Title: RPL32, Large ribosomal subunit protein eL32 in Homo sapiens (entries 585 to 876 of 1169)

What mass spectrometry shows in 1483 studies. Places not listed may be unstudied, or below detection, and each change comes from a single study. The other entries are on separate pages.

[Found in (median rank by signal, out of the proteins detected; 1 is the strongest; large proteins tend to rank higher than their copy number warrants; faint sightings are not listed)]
  ovary | rank 790 of 3600 (2 studies, 660 to 930)
  olfactory bulb | rank 760 of 3300 (1 study)
  thyroid gland | rank 830 of 4000 (3 studies, 710 to 900)
  cortical neurons | rank 620 of 2200 (1 study)
  HCT-15 cells | rank 1000 of 5900 (2 studies, 240 to 1800)
  pancreatic cancer cell lines | rank 790 of 3500 (1 study)
  proximal tubular epithelial cells | rank 1100 of 6400 (1 study)
  conventional CD4+ T cells | rank 730 of 3000 (1 study)
  intracellular in epithelial cells (Pseudomonas aeruginosa with Homo sapiens) | rank 870 of 4200 (1 study)
  colon mucosa | rank 820 of 3700 (4 studies, 730 to 1200)
  cervical squamous cell carcinoma cells | rank 1100 of 6300 (1 study)
  SiHa cells | rank 510 of 1400 (1 study)
  pluripotent stem cell-derived neurons | rank 870 of 4100 (1 study)
  acute myeloid leukemia cells | rank 900 of 4300 (1 study)
  heart | rank 890 of 4200 (3 studies, 750 to 970)
  peripheral blood leukemia cells | rank 1000 of 5600 (3 studies, 1000 to 1400)
  BT-474 cells | rank 1100 of 5800 (4 studies, 410 to 1600)
  anterior lens capsule | rank 1000 of 5500 (1 study)
  iPSC-derived skeletal muscle cells | rank 470 of 1200 (1 study)
  iPS cells | rank 800 of 3400 (5 studies, 230 to 1200)
  peripheral blood mononuclear cells | rank 1100 of 5900 (5 studies, 540 to 3400)
  glioblastoma cells | rank 1100 of 6400 (5 studies, 420 to 1200)
  foreskin fibroblasts | rank 760 of 3000 (3 studies, 360 to 2300)
  NALM-6 cells | rank 1300 of 8100 (1 study)
  OMM2.5 cells | rank 810 of 3400 (1 study)
  endometrial stromal cells | rank 500 of 1300 (1 study)
  teratoma | rank 830 of 3400 (1 study)
  maternal-fetal contact region | rank 500 of 1200 (1 study)
  BT-549 cells | rank 1100 of 5900 (4 studies, 410 to 1900)
  OE19 cells | rank 810 of 3200 (1 study)
  testis | rank 890 of 3900 (2 studies, 32 to 1700)
  cartilage chondrocytes | rank 800 of 3100 (1 study)
  LN-229 cells | rank 770 of 2900 (1 study)
  skeletal muscle myotubes | rank 840 of 3400 (2 studies, 360 to 1300)
  breast tumor | rank 870 of 3700 (8 studies, middle half 670 to 1400)
  LM3 cells | rank 1100 of 5300 (1 study)
  fibroblastic foci | rank 760 of 2700 (1 study)
  Huh7 cells (Homo sapiens with SARS coronavirus) | rank 1200 of 6500 (1 study)
  brain microvascular endothelial cells | rank 1000 of 4900 (5 studies, 540 to 1600)
  A549-hACE2 cells | rank 1200 of 6700 (1 study)
  sonicate fluid | rank 770 of 2700 (1 study)
  liver | rank 1000 of 4700 (19 studies, middle half 890 to 1600)
  WPMY-1 cells | rank 820 of 3100 (1 study)
  LNCaP-abl cells | rank 640 of 1900 (1 study)
  brain organoids (Homo sapiens with Oropouche virus) | rank 1100 of 5200 (1 study)
  bone marrow stromal cells | rank 790 of 2800 (2 studies, 450 to 1100)
  A549-hACE2 cells (Homo sapiens with Severe acute respiratory syndrome coronavirus 2) | rank 1200 of 6700 (1 study)
  K029A cells | rank 1200 of 6600 (1 study)
  skin-derived mast cells | rank 960 of 4100 (1 study)
  BPH1 cells | rank 600 of 1600 (1 study)
  PC-3 and PC-3M cells | rank 780 of 2600 (1 study)
  CD8+ T cell clones | rank 810 of 2800 (1 study)
  LM2 cells | rank 1300 of 7400 (1 study)
  hepatocyte spheroids | rank 870 of 3200 (3 studies, 540 to 1300)
  LX-2 cells | rank 1300 of 7300 (2 studies, 850 to 1800)
  exocrine pancreas | rank 1200 of 5800 (2 studies, 400 to 1900)
  MCF7 and T47D cells | rank 1300 of 7400 (1 study)
  thrombus | rank 750 of 2300 (1 study)
  stem cell-derived cardiomyocyte aggregates | rank 990 of 4000 (1 study)
  pancreatic duct-like organoids | rank 1100 of 5200 (2 studies, 280 to 2000)
  MDA-MB-231-LM2 cells | rank 1200 of 5600 (1 study)
  tonsil | rank 950 of 3600 (2 studies, 830 to 1100)
  terminal ileum | rank 620 of 1500 (1 study)
  frontal cortex | rank 1200 of 5300 (2 studies, 1000 to 1300)
  internal thoracic artery endothelial cells | rank 880 of 3000 (1 study)
  iPSC-derived midbrain dopaminergic neurons | rank 1300 of 6800 (2 studies, 440 to 2200)
  skin mast cells | rank 870 of 2900 (1 study)
  right atrium | rank 1200 of 5200 (2 studies, 1100 to 1200)
  JJN-3 cells | rank 1500 of 8400 (1 study)
  breast | rank 1100 of 4200 (4 studies, 460 to 2100)
  differentiated neurons | rank 940 of 3200 (1 study)
  honeycomb cyst airway | rank 1000 of 3500 (1 study)
  menstrual blood-derived mesenchymal stem cells | rank 600 of 1300 (1 study)
  brainstem | rank 1100 of 4000 (1 study)
  TEX cells | rank 1400 of 6800 (1 study)
  sperm | rank 1100 of 4000 (7 studies, 350 to 2000)
  3D bone model | rank 980 of 3300 (1 study)
  craniopharyngioma | rank 1000 of 3600 (1 study)
  ovarian clear cell carcinoma cells | rank 1400 of 6100 (1 study)
  skin | rank 1000 of 3400 (11 studies, middle half 430 to 1300)
  medulloblastoma | rank 1500 of 7700 (2 studies, 830 to 2300)
  tumor interstitial fluid | rank 840 of 2200 (1 study)
  iPSC-derived podocytes | rank 1000 of 3400 (1 study)
  myospheres | rank 880 of 2500 (1 study)
  CD8+ T cells | rank 860 of 2400 (4 studies, 180 to 1100)
  HGEK-16 gingival keratinocytes | rank 990 of 3100 (1 study)
  myocardium | rank 950 of 2800 (1 study)
  right atrial appendage | rank 1100 of 3900 (1 study)
  pheochromocytoma cells | rank 1100 of 3600 (1 study)
  semen | rank 760 of 1800 (1 study)
  mammary xenograft tumor (Homo sapiens with Mus musculus) | rank 1600 of 8100 (1 study)
  NUGC cells | rank 860 of 2200 (1 study)
  adipose tissue mast cells | rank 990 of 3000 (1 study)
  femoral artery | rank 1100 of 3600 (1 study)
  dental pulp stem cells | rank 1200 of 4400 (1 study)
  intestinal epithelial cell monolayers | rank 1400 of 5500 (1 study)
  urothelial tumor cells | rank 1100 of 3700 (1 study)
  HGEK-16 gingival keratinocytes (Homo sapiens with Aggregatibacter aphrophilus with Aggregatibacter actinomycetemcomitans) | rank 1100 of 3300 (1 study)
  iPSC-derived neural stem cells | rank 730 of 1500 (1 study)
  subcutaneous adipose tissue | rank 1200 of 3900 (3 studies, 680 to 1200)
  osteoblasts | rank 1600 of 7100 (1 study)
  left atrium | rank 1400 of 5300 (1 study)
  primary hepatocytes | rank 1300 of 4900 (3 studies, 460 to 1300)
  2-cell embryo | rank 1500 of 6100 (1 study)
  kidney tubules | rank 1400 of 5000 (1 study)
  PeTa cells | rank 1200 of 3700 (1 study)
  prostate tumor xenograft | rank 750 of 1500 (1 study)
  vertebra | rank 1500 of 5700 (1 study)
  peripheral blood AML blasts | rank 1400 of 5500 (1 study)
  paraganglioma | rank 1100 of 3500 (1 study)
  coronary artery | rank 580 of 880 (1 study)
  tumor-associated macrophages | rank 1300 of 4700 (2 studies, 1100 to 1600)
  iPSC-derived cortical neurons | rank 1500 of 5500 (2 studies, 690 to 2200)
  gingival epithelial cells | rank 660 of 1100 (1 study)
  thoracic aorta | rank 1600 of 6800 (1 study)
  urinary bladder | rank 1300 of 4600 (1 study)
  MDA-MB-436 cells | rank 800 of 1600 (1 study)
  brain | rank 1400 of 5100 (3 studies, 580 to 1500)
  interventricular septum | rank 1500 of 5400 (1 study)
  CHLA-266 cells | rank 1000 of 2700 (1 study)
  pleura | rank 1500 of 5500 (1 study)
  NCI-H292 cells | rank 910 of 2000 (1 study)
  urothelial tumoroids | rank 1300 of 3800 (1 study)
  adipocytes | rank 1300 of 3700 (2 studies, 820 to 1700)
  RERF-LC-KJ cells | rank 1200 of 3300 (1 study)
  saliva | rank 720 of 1200 (1 study)
  naive pluripotent stem cells | rank 1400 of 4300 (1 study)
  iPSC-derived neural stem cells (Homo sapiens with Zika virus) | rank 800 of 1500 (1 study)
  COR-L24 cells | rank 1900 of 8500 (1 study)
  HGEK-16 gingival keratinocytes (Homo sapiens with Aggregatibacter aphrophilus) | rank 1200 of 3300 (1 study)
  pancreatic tumor stroma | rank 910 of 1900 (1 study)
  CD4+ CAR-T cells | rank 1500 of 5100 (1 study)
  retina | rank 1300 of 4100 (2 studies, 900 to 1800)
  kidney cortex | rank 1200 of 3100 (3 studies, 290 to 2700)
  oral squamous cell carcinoma tissue | rank 870 of 1700 (1 study)
  medulla oblongata | rank 1100 of 2900 (1 study)
  iPSC-derived neuronal cells | rank 1900 of 7600 (1 study)
  lung airway cells | rank 820 of 1500 (1 study)
  blood | rank 1300 of 3400 (1 study)
  iPSC-derived neural stem cells (Homo sapiens with Dengue virus) | rank 830 of 1500 (1 study)
  sensorimotor cortex | rank 1200 of 3200 (1 study)
  RT-112 cells | rank 1100 of 2600 (2 studies, 530 to 1700)
  NCI-H1568 cells | rank 1800 of 7200 (1 study)
  adrenal gland | rank 1800 of 6900 (2 studies, 450 to 3200)
  retinal pigment epithelium | rank 1800 of 7100 (1 study)
  parietal cortex | rank 1300 of 3700 (1 study)
  neutrophils | rank 1200 of 2800 (3 studies, 920 to 1700)
  colon goblet cells | rank 1800 of 6800 (1 study)
  cerebral cortex | rank 1700 of 5500 (4 studies, 770 to 2700)
  left ventricle | rank 1600 of 5000 (5 studies, 620 to 2900)
  sputum | rank 960 of 1800 (1 study)
  high-grade glioma | rank 1300 of 3500 (2 studies, 1300 to 1400)
  middle temporal gyrus | rank 1300 of 3200 (1 study)
  glomeruli | rank 1400 of 3800 (2 studies, 1100 to 1700)
  cerebellum | rank 1400 of 3700 (3 studies, 880 to 1900)
  coronary artery smooth muscle cells | rank 1400 of 3700 (2 studies, 640 to 2100)
  intestine | rank 1100 of 2400 (2 studies, 740 to 1500)
  Tig120 fibroblasts | rank 1400 of 3500 (1 study)
  HCA2 fibroblasts | rank 1000 of 2000 (1 study)
  NCI-H929 cells | rank 2100 of 8500 (1 study)
  iPSC-derived neural cells | rank 2100 of 8300 (1 study)
  transplanted colon organoids | rank 1600 of 4700 (1 study)
  midbrain organoids | rank 1900 of 6300 (1 study)
  meningioma | rank 1100 of 2100 (1 study)
  prostate | rank 1600 of 4700 (2 studies, 700 to 2600)
  monocytes (Homo sapiens with Zika virus) | rank 1300 of 2800 (1 study)
  TT cells | rank 2200 of 8100 (1 study)
  HGEK-16 gingival keratinocytes (Homo sapiens with Aggregatibacter actinomycetemcomitans) | rank 1400 of 3300 (1 study)
  muscle-tendon tissue | rank 1300 of 3000 (1 study)
  lymphoblastoid cells | rank 1500 of 3600 (2 studies, 1100 to 1800)
  kidney | rank 1400 of 3600 (6 studies, 960 to 2200)
  iPSC-derived retinal pigment epithelium | rank 2100 of 7600 (1 study)
  WI-38 cells | rank 1200 of 2500 (1 study)
  heart left ventricle | rank 1800 of 5500 (3 studies, 640 to 2500)
  PANC-1 and stellate cell co-culture | rank 1200 of 2200 (1 study)
  mesangial cells | rank 2000 of 6800 (1 study)
  endothelial cells | rank 1600 of 4300 (1 study)
  monocytes | rank 1400 of 2900 (4 studies, 770 to 1900)
  ACH-3P cells | rank 1300 of 2600 (1 study)
  SGBS preadipocytes | rank 1300 of 2600 (1 study)
  UPMD2 cells | rank 1400 of 3200 (1 study)
  cortical organoids | rank 1800 of 4900 (4 studies, 380 to 3300)
  embryoid bodies | rank 2200 of 7200 (1 study)
  synovial membrane | rank 2200 of 7000 (1 study)
  OCI-Ly1 cells | rank 2300 of 7900 (1 study)
  visceral adipose tissue | rank 1300 of 2400 (2 studies, 1100 to 1500)
  bone marrow stromal stem cells | rank 1600 of 3700 (1 study)
  carotid atherosclerotic plaque | rank 1800 of 4400 (1 study)
  brown adipocytes | rank 1500 of 3100 (1 study)
  SUIT-2.028 cells | rank 1100 of 1700 (1 study)
  skeletal muscle | rank 1500 of 2800 (10 studies, middle half 1100 to 1700)
  glomerulus | rank 1200 of 1900 (3 studies, 820 to 1200)
  hepatic progenitor cells | rank 1600 of 3400 (1 study)
  glioblastoma tumor | rank 1600 of 3100 (1 study)
  CD34+ bone marrow cells | rank 1800 of 4100 (1 study)
  metastatic tumor | rank 1300 of 2100 (1 study)
  HepAD38 cells | rank 1900 of 4400 (1 study)
  dorsolateral prefrontal cortex | rank 1500 of 2800 (1 study)
  BT12 cells | rank 1400 of 2400 (1 study)
  skull | rank 2000 of 5100 (1 study)
  BeWo b30 cells | rank 1800 of 4000 (1 study)
  occipital cortex | rank 1800 of 3800 (1 study)
  Patu-T cells | rank 1500 of 2800 (1 study)
  small airway | rank 1500 of 2600 (1 study)
  osteosarcoma cells | rank 2500 of 7100 (1 study)
  giant cell tumor of bone cells | rank 2500 of 7000 (1 study)
  dental plaque (microbial community with Homo sapiens) | rank 1500 of 2500 (1 study)
  choroid plexus organoids | rank 2300 of 6300 (1 study)
  kidney tubulointerstitium | rank 2400 of 6800 (1 study)
  white matter | rank 1800 of 3600 (3 studies, 660 to 2200)
  left ventricle myocardium | rank 1600 of 2800 (1 study)
  anus | rank 1500 of 2600 (1 study)
  placenta | rank 1600 of 2500 (1 study)
  ventricular zone | rank 1600 of 2600 (1 study)
  UPMM3 cells | rank 1800 of 3200 (1 study)
  epithelium overlying fibroblastic foci | rank 1600 of 2500 (1 study)
  meninges | rank 1800 of 3100 (1 study)
  soleus muscle | rank 2300 of 4700 (2 studies, 1200 to 3400)
  bronchoalveolar lavage fluid | rank 1900 of 3300 (2 studies, 1300 to 2600)
  cortical plate | rank 1700 of 2600 (1 study)
  entorhinal cortex | rank 2400 of 4800 (1 study)
  hippocampus | rank 2200 of 4100 (2 studies, 2100 to 2400)
  tear fluid | rank 2000 of 3100 (3 studies, 1700 to 2000)
  MCF7-TR cells | rank 2000 of 3100 (1 study)
  stem cell-derived cerebral organoids | rank 2600 of 5600 (1 study)
  blood neutrophils | rank 2300 of 4000 (6 studies, 1200 to 2800)
  iris | rank 1900 of 2800 (1 study)
  prefrontal cortex | rank 3300 of 8500 (1 study)
  aortic valve | rank 2200 of 3800 (1 study)
  ABC-1 cells | rank 2100 of 3300 (1 study)
  premotor cortex | rank 2200 of 3700 (1 study)
  colon submucosa/wall | rank 2000 of 3000 (1 study)
  bile duct | rank 2600 of 4600 (1 study)
  frontal lobe | rank 2100 of 3000 (1 study)
  temporal lobe | rank 2400 of 3800 (1 study)
  substantia nigra | rank 2800 of 5000 (2 studies, 2000 to 3600)
  HFF cells infected with parasites (Toxoplasma gondii with Homo sapiens) | rank 2500 of 4000 (1 study)
  temporal cortex | rank 3200 of 5300 (1 study)

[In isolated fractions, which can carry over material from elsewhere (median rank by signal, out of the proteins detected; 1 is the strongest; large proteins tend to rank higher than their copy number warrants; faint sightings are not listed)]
  Huh7 cells, polysomes | rank 6 of 990 (1 study)
  Huh7 cells, polysomes (Homo sapiens with Poliovirus) | rank 10 of 990 (1 study)
  HEK293T cells, SDS-insoluble fraction | rank 6 of 280 (1 study)
  U2OS cells, SDS-insoluble fraction | rank 20 of 1000 (1 study)
  Huh7 cells, polysomes (Homo sapiens with Dengue virus) | rank 20 of 880 (1 study)
  AC16 cells, extracellular vesicles | rank 40 of 2000 (1 study)
  U2OS cells, microtubule-enriched residue | rank 65 of 2800 (1 study)
  Huh7 cells, polysomes (Homo sapiens with Zika virus) | rank 42 of 960 (1 study)
  engineered vascular tissue, ECM-enriched extract (guanidine) | rank 150 of 7800 (1 study)
  HEK293 cells, polysome fractions 11-20 | rank 90 of 2300 (1 study)
  HEK293 cells, Sarkosyl-soluble fraction | rank 110 of 3300 (1 study)
  HEK293 cells, polysome fractions 9-10 | rank 110 of 2900 (1 study)
  mammary epithelial cells, ribosomes | rank 62 of 880 (1 study)
  K562 cells, mitochondria soluble fraction | rank 100 of 2200 (1 study)
  IMR-90 cells, insoluble fraction | rank 200 of 7300 (1 study)
  fibroblasts, organelles (Homo sapiens with Murine respirovirus) | rank 200 of 6700 (1 study)
  U-87 MG cells, histones | rank 43 of 320 (1 study)
  HEK293T cells, microsomes | rank 200 of 6400 (1 study)
  iPSC-derived cardiac fibroblast matrix, decellularized extracellular matrix | rank 180 of 5700 (1 study)
  fibroblasts, ribosomes | rank 50 of 400 (1 study)
  fibroblasts, organelles | rank 210 of 6700 (1 study)
  HEK293 cells, extracellular vesicles | rank 73 of 770 (1 study)
  kidney organoids, cellular fraction | rank 170 of 4100 (1 study)
  HEK293F cells, sucrose cushion pellet | rank 120 of 2000 (1 study)
  virions (Zaire ebolavirus with Homo sapiens) | rank 160 of 3300 (1 study)
  KE-37 cells, centrosomes | rank 160 of 3000 (1 study)
  HEK293 cells, exported nanoparticle-condensate complexes | rank 150 of 2500 (1 study)
  K562 cells, mitochondria insoluble fraction | rank 150 of 2700 (1 study)
  KOPN-8 cells, cell surface | rank 140 of 2100 (1 study)
  HEK293F cells, cytoplasm | rank 240 of 5700 (1 study)
  16HBE14o- cells, microvesicles | rank 200 of 3800 (1 study)
  endometrial tumor, extracellular vesicles | rank 98 of 900 (1 study)
  umbilical vein endothelial cells, mitochondria (Homo sapiens with Acinetobacter baumannii) | rank 160 of 2600 (1 study)
  PNT2 cells, membranes | rank 180 of 3000 (1 study)
  myeloma plasma cells, cell surface | rank 150 of 2000 (1 study)
  NLF cells, plasma membrane | rank 220 of 4300 (1 study)
  BEL-1 cells, cell surface | rank 160 of 2300 (1 study)
  THP-1 macrophages, lipid droplets | rank 140 of 1600 (1 study)
  kidney organoids, extracellular matrix | rank 210 of 3500 (1 study)
  L363 cells, cell surface | rank 200 of 3000 (1 study)
  Expi293F cells, ribosomes | rank 74 of 410 (1 study)
  IMR-5 cells, plasma membrane | rank 250 of 4500 (1 study)
  HCT116 cells, nucleoli | rank 120 of 970 (1 study)
  SK-OV-3 cells, extracellular vesicles | rank 130 of 1200 (1 study)
  PANC-1 cells, cell surface | rank 150 of 1400 (1 study)
  ARH-77 cells, cell surface | rank 200 of 2500 (1 study)
  SH-SY5Y cells, plasma membrane | rank 270 of 4600 (1 study)
  Jurkat cells, extracellular vesicles | rank 260 of 4100 (2 studies, 160 to 350)
  endothelial cells, extracellular vesicles | rank 140 of 1100 (1 study)
  A549 cells, nucleus | rank 160 of 1500 (1 study)
  NCCIT cells, membranes | rank 250 of 3400 (1 study)
  EBV B lymphoblastoid cells, cell surface | rank 230 of 2700 (1 study)
  NGP cells, plasma membrane | rank 320 of 5500 (1 study)
  UM-UC-3 cells, extracellular matrix | rank 110 of 650 (1 study)